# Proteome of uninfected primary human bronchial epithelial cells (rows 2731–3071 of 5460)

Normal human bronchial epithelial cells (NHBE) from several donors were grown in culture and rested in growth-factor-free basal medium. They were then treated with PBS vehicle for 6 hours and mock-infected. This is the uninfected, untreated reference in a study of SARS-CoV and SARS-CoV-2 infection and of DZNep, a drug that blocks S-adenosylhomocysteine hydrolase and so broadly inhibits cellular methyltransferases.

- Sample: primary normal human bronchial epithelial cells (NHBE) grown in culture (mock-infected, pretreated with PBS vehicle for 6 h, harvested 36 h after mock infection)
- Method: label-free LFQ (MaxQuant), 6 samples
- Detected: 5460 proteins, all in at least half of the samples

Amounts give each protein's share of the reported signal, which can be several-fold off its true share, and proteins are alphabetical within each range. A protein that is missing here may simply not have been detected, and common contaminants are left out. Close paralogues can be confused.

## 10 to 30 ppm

| Gene | Name |
| --- | --- |
| AACS | Acetoacetyl-CoA synthetase |
| AAGAB | Alpha- and gamma-adaptin-binding protein p34 |
| AARSD1 | Alanyl-tRNA editing protein Aarsd1 |
| ABCC1 | Multidrug resistance-associated protein 1 |
| ABHD10 | Palmitoyl-protein thioesterase ABHD10, mitochondrial |
| ABRAXAS2 | BRISC complex subunit Abraxas 2 |
| ACOT13 | Acyl-coenzyme A thioesterase 13 |
| ADAM15 | Disintegrin and metalloproteinase domain-containing protein 15 |
| ADAM17 | Disintegrin and metalloproteinase domain-containing protein 17 |
| ADNP | Activity-dependent neuroprotector homeobox protein |
| AKAP9 | A-kinase anchor protein 9 |
| ALS2CL | ALS2 C-terminal-like protein |
| AMPD2 | AMP deaminase 2 |
| ANGPTL4 | Angiopoietin-related protein 4 |
| ANKRD17 | Ankyrin repeat domain-containing protein 17 |
| ANKRD28 | Serine/threonine-protein phosphatase 6 regulatory ankyrin repeat subunit A |
| AP1G2 | AP-1 complex subunit gamma-like 2 |
| APOBEC3C/APOBEC3D | DNA dC->dU-editing enzyme APOBEC-3C |
| ARMCX3 | Armadillo repeat-containing X-linked protein 3 |
| ATG16L1 | Autophagy-related protein 16-1 |
| ATG3 | Ubiquitin-like-conjugating enzyme ATG3 |
| ATP6V1G1 | V-type proton ATPase subunit G 1 |
| BABAM1 | BRISC and BRCA1-A complex member 1 |
| BPHL | Serine hydrolase BPHL |
| BPNT2 | Golgi-resident adenosine 3',5'-bisphosphate 3'-phosphatase |
| CAMSAP1 | Calmodulin-regulated spectrin-associated protein 1 |
| CANT1 | Soluble calcium-activated nucleotidase 1 |
| CAP2 | Adenylyl cyclase-associated protein 2 |
| CBFB | Core-binding factor subunit beta |
| CBX1 | Chromobox protein homolog 1 |
| CBX5 | Chromobox protein homolog 5 |
| CC2D1B | Coiled-coil and C2 domain-containing protein 1B |
| CCDC85C | Coiled-coil domain-containing protein 85C |
| CCDC9 | Coiled-coil domain-containing protein 9 |
| CCNH | Cyclin-H |
| CDC42EP1 | Cdc42 effector protein 1 |
| CDK11B/CDK11A | Cyclin-dependent kinase 11B |
| CGN | Cingulin |
| CHCHD6 | MICOS complex subunit MIC25 |
| CHMP2A | Charged multivesicular body protein 2a |
| CISD1 | CDGSH iron-sulfur domain-containing protein 1 |
| CLIP2 | CAP-Gly domain-containing linker protein 2 |
| CLPB | Mitochondrial disaggregase |
| CNOT2 | CCR4-NOT transcription complex subunit 2 |
| COG3 | Conserved oligomeric Golgi complex subunit 3 |
| COG7 | Conserved oligomeric Golgi complex subunit 7 |
| COMMD2 | COMM domain-containing protein 2 |
| COMMD4 | COMM domain-containing protein 4 |
| CPSF2 | Cleavage and polyadenylation specificity factor subunit 2 |
| CPSF3 | Cleavage and polyadenylation specificity factor subunit 3 |
| CSTF2 | Cleavage stimulation factor subunit 2 |
| CTNNBL1 | Beta-catenin-like protein 1 |
| CTSV | Cathepsin L2 |
| CYP51A1 | Lanosterol 14-alpha demethylase |
| CYSRT1 | Cysteine-rich tail protein 1 |
| DCAF8 | DDB1- and CUL4-associated factor 8 |
| DDX20 | Probable ATP-dependent RNA helicase DDX20 |
| DDX39A | ATP-dependent RNA helicase DDX39A |
| DENR | Density-regulated protein |
| DHX30 | ATP-dependent RNA helicase DHX30 |
| DIAPH2 | Protein diaphanous homolog 2 |
| DICER1 | Endoribonuclease Dicer |
| DMD | Dystrophin |
| DNAAF5 | Dynein axonemal assembly factor 5 |
| DNAJA4 | DnaJ homolog subfamily A member 4 |
| DNAJC2 | DnaJ homolog subfamily C member 2 |
| DOCK5 | Dedicator of cytokinesis protein 5 |
| DRG2 | Developmentally-regulated GTP-binding protein 2 |
| DTX2 | Probable E3 ubiquitin-protein ligase DTX2 |
| DTX3L | E3 ubiquitin-protein ligase DTX3L |
| DUSP14 | Dual specificity protein phosphatase 14 |
| DYSF | Dysferlin |
| EDC3 | Enhancer of mRNA-decapping protein 3 |
| EHHADH | Peroxisomal bifunctional enzyme |
| EIF4E2 | Eukaryotic translation initiation factor 4E type 2 |
| ELAC2 | Zinc phosphodiesterase ELAC protein 2 |
| ELMOD2 | ELMO domain-containing protein 2 |
| ELP2 | Elongator complex protein 2 |
| EMC8 | ER membrane protein complex subunit 8 |
| ETFDH | Electron transfer flavoprotein-ubiquinone oxidoreductase, mitochondrial |
| EXOSC10 | Exosome complex component 10 |
| FAM210A | Protein FAM210A |
| FAT2 | Protocadherin Fat 2 |
| FRMD6 | FERM domain-containing protein 6 |
| FRMD8 | FERM domain-containing protein 8 |
| FST | Follistatin |
| FYCO1 | FYVE and coiled-coil domain-containing protein 1 |
| GALNT5 | Polypeptide N-acetylgalactosaminyltransferase 5 |
| GAR1 | H/ACA ribonucleoprotein complex subunit 1 |
| GIT2 | ARF GTPase-activating protein GIT2 |
| GJA1 | Gap junction alpha-1 protein |
| GJB2 | Gap junction beta-2 protein |
| GLYR1 | Cytokine-like nuclear factor N-PAC |
| GMFB | Glia maturation factor beta |
| GNA11 | Guanine nucleotide-binding protein subunit alpha-11 |
| GOLIM4 | Golgi integral membrane protein 4 |
| GPN1 | GPN-loop GTPase 1 |
| GRB7 | Growth factor receptor-bound protein 7 |
| GSTM1 | Glutathione S-transferase Mu 1 |
| GTF2F1 | General transcription factor IIF subunit 1 |
| GTPBP4 | GTP-binding protein 4 |
| H1-10 | Histone H1.10 |
| HAT1 | Histone acetyltransferase type B catalytic subunit |
| HDHD2 | Haloacid dehalogenase-like hydrolase domain-containing protein 2 |
| HEPHL1 | Ferroxidase HEPHL1 |
| HEXIM1 | Protein HEXIM1 |
| HINT2 | Adenosine 5'-monophosphoramidase HINT2 |
| HMBS | Porphobilinogen deaminase |
| HMGCL | Hydroxymethylglutaryl-CoA lyase, mitochondrial |
| HOOK2 | Protein Hook homolog 2 |
| HSBP1 | Heat shock factor-binding protein 1 |
| HSPA14 | Heat shock 70 kDa protein 14 |
| HTATIP2 | Protein HTATIP2 |
| HTATSF1 | 17S U2 SnRNP complex component HTATSF1 |
| IK | Protein Red |
| IKBKG | NF-kappa-B essential modulator |
| IL36RN | Interleukin-36 receptor antagonist protein |
| ITGB5 | Integrin beta-5 |
| ITSN1 | Intersectin-1 |
| IWS1 | Protein IWS1 homolog |
| KDM1A | Lysine-specific histone demethylase 1A |
| KDM3B | Lysine-specific demethylase 3B |
| KIF13A | Kinesin-like protein KIF13A |
| KIF21A | Kinesin-like protein KIF21A |
| KIF2A | Kinesin-like protein KIF2A |
| KLK10 | Kallikrein-10 |
| LANCL1 | Glutathione S-transferase LANCL1 |
| LARP4 | La-related protein 4 |
| LCLAT1 | Lysocardiolipin acyltransferase 1 |
| LRCH3 | DISP complex protein LRCH3 |
| LRRC40 | Leucine-rich repeat-containing protein 40 |
| LSG1 | Large subunit GTPase 1 homolog |
| LSM8 | U6 snRNA-associated Sm-like protein LSm8 |
| LTN1 | E3 ubiquitin-protein ligase listerin |
| MAN2C1 | Alpha-mannosidase 2C1 |
| MAPRE2 | Microtubule-associated protein RP/EB family member 2 |
| MARK1 | Serine/threonine-protein kinase MARK1 |
| MARK3 | MAP/microtubule affinity-regulating kinase 3 |
| MBP | Myelin basic protein |
| MCC | Colorectal mutant cancer protein |
| MET | Hepatocyte growth factor receptor |
| METTL26 | Methyltransferase-like 26 |
| MFAP1 | Microfibrillar-associated protein 1 |
| MFN2 | Mitofusin-2 |
| MGMT | Methylated-DNA--protein-cysteine methyltransferase |
| MON2 | Protein MON2 homolog |
| MPZL2 | Myelin protein zero-like protein 2 |
| MRPL15 | Large ribosomal subunit protein uL15m |
| MRPL23 | Large ribosomal subunit protein uL23m |
| MRPL38 | Large ribosomal subunit protein mL38 |
| MRPL39 | Large ribosomal subunit protein mL39 |
| MRPL44 | Large ribosomal subunit protein mL44 |
| MRPL47 | Large ribosomal subunit protein uL29m |
| MRPL53 | Large ribosomal subunit protein mL53 |
| MRPS11 | Small ribosomal subunit protein uS11m |
| MRPS12 | Small ribosomal subunit protein uS12m |
| MRPS2 | Small ribosomal subunit protein uS2m |
| MRPS25 | Small ribosomal subunit protein mS25 |
| MRPS31 | Small ribosomal subunit protein mS31 |
| MRPS35 | Small ribosomal subunit protein mS35 |
| MRTFB | Myocardin-related transcription factor B |
| MT-CO1 | Cytochrome c oxidase subunit 1 |
| MTHFD2 | Bifunctional methylenetetrahydrofolate dehydrogenase/cyclohydrolase, mitochondrial |
| MTM1 | Myotubularin |
| MTMR6 | Phosphatidylinositol-3,5-bisphosphate 3-phosphatase MTMR6 |
| MYDGF | Myeloid-derived growth factor |
| N4BP1 | NEDD4-binding protein 1 |
| NBAS | NBAS subunit of NRZ tethering complex |
| NCOA5 | Nuclear receptor coactivator 5 |
| NCOR1 | Nuclear receptor corepressor 1 |
| NCSTN | Nicastrin |
| NDUFA12 | NADH dehydrogenase [ubiquinone] 1 alpha subcomplex subunit 12 |
| NDUFB4 | NADH dehydrogenase [ubiquinone] 1 beta subcomplex subunit 4 |
| NFKBIB | NF-kappa-B inhibitor beta |
| NFS1 | Cysteine desulfurase |
| NHSL1 | NHS-like protein 1 |
| NIF3L1 | NIF3-like protein 1 |
| NIFK | MKI67 FHA domain-interacting nucleolar phosphoprotein |
| NIP7 | 60S ribosome subunit biogenesis protein NIP7 homolog |
| NIPSNAP3A | Protein NipSnap homolog 3A |
| NLRP10 | NACHT, LRR and PYD domains-containing protein 10 |
| NOC4L | Nucleolar complex protein 4 homolog |
| NOP10 | H/ACA ribonucleoprotein complex subunit 3 |
| NOSIP | Nitric oxide synthase-interacting protein |
| NTPCR | Cancer-related nucleoside-triphosphatase |
| NUDCD2 | NudC domain-containing protein 2 |
| NUP35 | Nucleoporin NUP35 |
| NUP58 | Nucleoporin p58/p45 |
| OCLN | Occludin |
| ODR4 | Protein odr-4 homolog |
| OGFR | Opioid growth factor receptor |
| OTULIN | Ubiquitin thioesterase otulin |
| OXA1L | Mitochondrial inner membrane protein OXA1L |
| OXR1 | Oxidation resistance protein 1 |
| PACS1 | Phosphofurin acidic cluster sorting protein 1 |
| PAK1 | Serine/threonine-protein kinase PAK 1 |
| PALMD | Palmdelphin |
| PANK4 | 4'-phosphopantetheine phosphatase |
| PCBD1 | Pterin-4-alpha-carbinolamine dehydratase |
| PDCL3 | Phosducin-like protein 3 |
| PDS5B | Sister chromatid cohesion protein PDS5 homolog B |
| PFKFB2 | 6-phosphofructo-2-kinase/fructose-2,6-bisphosphatase 2 |
| PGP | Glycerol-3-phosphate phosphatase |
| PHACTR4 | Phosphatase and actin regulator 4 |
| PIK3C2A | Phosphatidylinositol 4-phosphate 3-kinase C2 domain-containing subunit alpha |
| PIP4K2B | Phosphatidylinositol 5-phosphate 4-kinase type-2 beta |
| PKN2 | Serine/threonine-protein kinase N2 |
| PLAUR | Urokinase plasminogen activator surface receptor |
| PLD2 | Phospholipase D2 |
| PLD3 | 5'-3' exonuclease PLD3 |
| PLXNB1 | Plexin-B1 |
| POLDIP3 | Polymerase delta-interacting protein 3 |
| POLR1C | DNA-directed RNA polymerases I and III subunit RPAC1 |
| PPIH | Peptidyl-prolyl cis-trans isomerase H |
| PPIL3 | Peptidyl-prolyl cis-trans isomerase-like 3 |
| PPP1R9B | Neurabin-2 |
| PPP2R5E | Serine/threonine-protein phosphatase 2A 56 kDa regulatory subunit epsilon isoform |
| PPT1 | Palmitoyl-protein thioesterase 1 |
| PRAG1 | Inactive tyrosine-protein kinase PRAG1 |
| PRKAG1 | 5'-AMP-activated protein kinase subunit gamma-1 |
| PRORP | Mitochondrial ribonuclease P catalytic subunit |
| PSPH | Phosphoserine phosphatase |
| PSTPIP2 | Proline-serine-threonine phosphatase-interacting protein 2 |
| PTEN | Phosphatidylinositol 3,4,5-trisphosphate 3-phosphatase and dual-specificity protein phosphatase PTEN |
| PTPN3 | Tyrosine-protein phosphatase non-receptor type 3 |
| PTPN6 | Tyrosine-protein phosphatase non-receptor type 6 |
| PUDP | Pseudouridine-5'-phosphatase |
| QRICH1 | Transcriptional regulator QRICH1 |
| RAB11A | Ras-related protein Rab-11A |
| RAB22A | Ras-related protein Rab-22A |
| RABL6 | Rab-like protein 6 |
| RALGAPB | Ral GTPase-activating protein subunit beta |
| RAP2B | Ras-related protein Rap-2b |
| RBFOX2 | RNA binding protein fox-1 homolog 2 |
| RBM12B | RNA-binding protein 12B |
| RBM17 | Splicing factor 45 |
| RBM47 | RNA-binding protein 47 |
| RBMS2 | RNA-binding motif, single-stranded-interacting protein 2 |
| RDH13 | Retinol dehydrogenase 13 |
| RIPK3 | Receptor-interacting serine/threonine-protein kinase 3 |
| RNF126 | E3 ubiquitin-protein ligase RNF126 |
| RNF40 | E3 ubiquitin-protein ligase BRE1B |
| RP2 | Protein XRP2 |
| RPAP3 | RNA polymerase II-associated protein 3 |
| RPL26L1 | Ribosomal protein uL24-like |
| RPL38 | Large ribosomal subunit protein eL38 |
| RRP1B | Ribosomal RNA processing protein 1 homolog B |
| RRP8 | Ribosomal RNA-processing protein 8 |
| RRS1 | Ribosome biogenesis regulatory protein homolog |
| RTN1 | Reticulon-1 |
| SAP18 | Histone deacetylase complex subunit SAP18 |
| SARS2 | Serine--tRNA ligase, mitochondrial |
| SBF1 | Myotubularin-related protein 5 |
| SCAF11 | Protein SCAF11 |
| SEC24A | Protein transport protein Sec24A |
| SEH1L | Nucleoporin SEH1 |
| SELENOS | Selenoprotein S |
| SEMA3F | Semaphorin-3F |
| SEPTIN5 | Septin-5 |
| SERPINA3 | Alpha-1-antichymotrypsin |
| SERPINB9 | Serpin B9 |
| SIRPA/SIRPB1 | Tyrosine-protein phosphatase non-receptor type substrate 1 |
| SLC25A10 | Mitochondrial dicarboxylate carrier |
| SLC35E1 | Solute carrier family 35 member E1 |
| SLC7A5 | Large neutral amino acids transporter small subunit 1 |
| SMAP1 | Stromal membrane-associated protein 1 |
| SMARCA4 | SWI/SNF-related matrix-associated actin-dependent regulator of chromatin subfamily A member 4 |
| SMARCE1 | SWI/SNF-related matrix-associated actin-dependent regulator of chromatin subfamily E member 1 |
| SNW1 | SNW domain-containing protein 1 |
| SPART | Spartin |
| SPCS1 | Signal peptidase complex subunit 1 |
| SPEN | Msx2-interacting protein |
| SRGAP1 | SLIT-ROBO Rho GTPase-activating protein 1 |
| SRRM1 | Serine/arginine repetitive matrix protein 1 |
| SRSF5 | Serine/arginine-rich splicing factor 5 |
| SSBP1 | Single-stranded DNA-binding protein, mitochondrial |
| SSU72 | RNA polymerase II subunit A C-terminal domain phosphatase SSU72 |
| STAP2 | Signal-transducing adaptor protein 2 |
| STARD10 | START domain-containing protein 10 |
| STARD5 | StAR-related lipid transfer protein 5 |
| STBD1 | Starch-binding domain-containing protein 1 |
| STING1 | Stimulator of interferon genes protein |
| STK26 | Serine/threonine-protein kinase 26 |
| STK38L | Serine/threonine-protein kinase 38-like |
| STK39 | STE20/SPS1-related proline-alanine-rich protein kinase |
| STK4 | Serine/threonine-protein kinase 4 |
| STX3 | Syntaxin-3 |
| STX8 | Syntaxin-8 |
| SUB1 | Activated RNA polymerase II transcriptional coactivator p15 |
| SUPT16H | FACT complex subunit SPT16 |
| SUPT5H | Transcription elongation factor SPT5 |
| SYNRG | Synergin gamma |
| TAP1 | Antigen peptide transporter 1 |
| TARS2 | Threonine--tRNA ligase, mitochondrial |
| TBC1D9B | TBC1 domain family member 9B |
| TBL3 | Transducin beta-like protein 3 |
| TMED5 | Transmembrane emp24 domain-containing protein 5 |
| TMEM214 | Transmembrane protein 214 |
| TMPRSS11E | Transmembrane protease serine 11E |
| TOMM34 | Mitochondrial import receptor subunit TOM34 |
| TOR1A | Torsin-1A |
| TPM2 | Tropomyosin beta chain |
| TRAFD1 | TRAF-type zinc finger domain-containing protein 1 |
| TRIM5 | Tripartite motif-containing protein 5 |
| TRIR | Telomerase RNA component interacting RNase |
| TRMT1L | tRNA (guanine(27)-N(2))-dimethyltransferase |
| TRMT61A | tRNA (adenine(58)-N(1))-methyltransferase catalytic subunit TRMT61A |
| TRPM4 | Transient receptor potential cation channel subfamily M member 4 |
| TSC2 | Tuberin |
| TSPAN6 | Tetraspanin-6 |
| TSR1 | Pre-rRNA-processing protein TSR1 homolog |
| TTPAL | Alpha-tocopherol transfer protein-like |
| TTYH3 | Protein tweety homolog 3 |
| TUT7 | Terminal uridylyltransferase 7 |
| UBAP1 | Ubiquitin-associated protein 1 |
| UBE2F | NEDD8-conjugating enzyme UBE2F |
| UBE3A | Ubiquitin-protein ligase E3A |
| UBE4B | Ubiquitin conjugation factor E4 B |
| UBLCP1 | Ubiquitin-like domain-containing CTD phosphatase 1 |
| UBXN7 | UBX domain-containing protein 7 |
| UFSP2 | Ufm1-specific protease 2 |
| VIPAS39 | Spermatogenesis-defective protein 39 homolog |
| VPS25 | Vacuolar protein-sorting-associated protein 25 |
| VPS35L | VPS35 endosomal protein-sorting factor-like |
| VPS41 | Vacuolar protein sorting-associated protein 41 homolog |
| VPS51 | Vacuolar protein sorting-associated protein 51 homolog |
| VPS52 | Vacuolar protein sorting-associated protein 52 homolog |
| VPS53 | Vacuolar protein sorting-associated protein 53 homolog |
| WARS2 | Tryptophan--tRNA ligase, mitochondrial |
| WASH3P/WASH2P | Putative WAS protein family homolog 3 |
| WBP11 | WW domain-binding protein 11 |
| WDFY1 | WD repeat and FYVE domain-containing protein 1 |
| WDR33 | pre-mRNA 3' end processing protein WDR33 |
| WDR5 | WD repeat-containing protein 5 |
| XRN1 | 5'-3' exoribonuclease 1 |
| YES1 | Tyrosine-protein kinase Yes |
| YIF1A | Protein YIF1A |
| YTHDC1 | YTH domain-containing protein 1 |
| ZC3H18 | Zinc finger CCCH domain-containing protein 18 |
| ZSCAN18 | Zinc finger and SCAN domain-containing protein 18 |
| ZW10 | Centromere/kinetochore protein zw10 homolog |